**RPS24A – Small ribosomal subunit protein eS24z, Arabidopsis thaliana [Q9SS17]**

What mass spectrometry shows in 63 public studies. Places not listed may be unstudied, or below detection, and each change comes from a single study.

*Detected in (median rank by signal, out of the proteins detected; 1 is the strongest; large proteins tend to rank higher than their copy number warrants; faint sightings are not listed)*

mature pollen: rank 69 of 3700 (1 study)
root: rank 150 of 5700 (6 studies, 110 to 690)
embryo: rank 140 of 1900 (1 study)
seed: rank 290 of 7800 (1 study)
shoot: rank 230 of 4400 (5 studies, 220 to 340)
rosette: rank 270 of 3800 (3 studies, 230 to 360)
whole plant: rank 480 of 4500 (4 studies, 280 to 580)
cell suspension culture: rank 640 of 4800 (1 study)
seedling: rank 710 of 4000 (17 studies, middle half 560 to 890)
cultured cells: rank 680 of 3500 (3 studies, 60 to 1100)
seedling (Arabidopsis thaliana with Actinacidiphila bryophytorum): rank 630 of 2400 (1 study)
leaf: rank 700 of 2300 (12 studies, middle half 640 to 760)
seedling (Arabidopsis thaliana with Actinacidiphila cocklensis): rank 710 of 2400 (1 study)
dry seed: rank 1100 of 2800 (1 study)
leaf epidermis: rank 2000 of 3700 (1 study)

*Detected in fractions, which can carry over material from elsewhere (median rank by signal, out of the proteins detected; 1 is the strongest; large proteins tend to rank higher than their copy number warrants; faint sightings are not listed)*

seed, monosomes: rank 110 of 6300 (1 study)
seed, polysomes: rank 180 of 5300 (1 study)
root, plasma membrane: rank 180 of 4800 (1 study)
inflorescence, nuclei-enriched extract: rank 250 of 3200 (1 study)
cultured cells, clathrin-coated vesicles: rank 370 of 3400 (1 study)
cell suspension culture, soluble fraction: rank 670 of 6000 (1 study)
leaf, cell wall: rank 420 of 2300 (1 study)
leaf, thylakoid membranes: rank 440 of 2000 (1 study)
leaf, membranes: rank 460 of 2000 (2 studies, 270 to 640)

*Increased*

cold (5 °C, 7 days) in the dark vs 20 °C at standard light, both with dexamethasone [leaves of hydroponically grown Arabidopsis thaliana plants carrying dexamethasone-inducible Agrobacterium ipt (DEX:IPT)]: 1.7x
48 h phosphate resupply vs continued phosphate starvation [shoots of Arabidopsis thaliana seedlings]: 1.9x (n=4)

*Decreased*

Cvi-0 vs Col-0, imbibed seeds, monosomal fraction [seeds of Arabidopsis thaliana accession Cvi-0 vs seeds of Arabidopsis thaliana accession Col-0]: 13x (n=3)
Cvi-0 vs Col-0, imbibed seeds, polysomal fraction [seeds of Arabidopsis thaliana accession Cvi-0 vs seeds of Arabidopsis thaliana accession Col-0]: 2.3x (n=3)
150 mM NaCl for 2 days vs untreated, in Col-0 [seedlings of Arabidopsis thaliana Col-0]: 2.2x (n=3)
light-grown vs dark-grown [Arabidopsis thaliana cell suspension cultures]: 1.5x (n=4)
nitrogen starvation vs control with nitrogen, in atg7 knockout [Arabidopsis thaliana plants]: 2.7x (n=4)
nitrogen starvation vs control with nitrogen, in atg8 nine-gene mutant [Arabidopsis thaliana plants]: 1.6x (n=4)

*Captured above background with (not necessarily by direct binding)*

UV crosslinked vs non-crosslinked oligo(dT) capture [oligo(dT) RNA interactome capture pull-downs from leaves of mature Arabidopsis thaliana Col-0 plants]: 130x (n=4)
ERC1-TurboID pull-down vs TurboID alone [streptavidin pull-downs of biotinylated proteins from Arabidopsis thaliana seedlings expressing TurboID]: 2.5x (n=3)
RSB-TurboID pull-down vs YFP-TurboID control [streptavidin pull-downs from biotin-treated Arabidopsis thaliana seedlings expressing TurboID fusions]: 2.1x (n=3)